# Protocadherin-15 (PCDH15) in Homo sapiens

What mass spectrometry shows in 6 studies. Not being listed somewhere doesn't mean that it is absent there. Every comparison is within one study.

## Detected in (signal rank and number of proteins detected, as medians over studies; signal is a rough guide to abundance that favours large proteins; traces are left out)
- colon organoids: rank 2000 of 6800 (1 study)
- low-density neutrophils: rank 1800 of 3100 (1 study)
- A2780 cells: rank 4000 of 7300 (1 study)
- COR-L24 cells: rank 5000 of 8500 (1 study)

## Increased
- human MM.1S multiple myeloma cells | E14 (1 µM, 18 h) vs DMSO | 1.6x (n=4)
- human ReNcell neural stem cells differentiated into neurons | day 3 vs day 0 of neuronal induction, 2D culture | 1.4x (n=2)
- human ReNcell neural stem cells differentiated into neurons | day 8 vs day 0 of neuronal induction, 2D culture | 1.7x (n=2)
- human ReNcell neural stem cells differentiated into neurons | day 18 vs day 0 of neuronal induction, 2D culture | 2.7x (n=2)